Title: Hspa5 78 kDa glucose-regulated protein, Mesocricetus auratus

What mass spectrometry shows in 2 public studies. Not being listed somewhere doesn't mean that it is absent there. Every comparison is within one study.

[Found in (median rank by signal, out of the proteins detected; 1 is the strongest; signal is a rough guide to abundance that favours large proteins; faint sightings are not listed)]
* BHK-21 cells | no. 6 of 7000 (1 study)
* inferior colliculus | no. 170 of 5000 (1 study)

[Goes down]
* 4 °C cold exposure vs 37 °C — hamster BHK-21 fibroblast cells — 1.7x (n=4)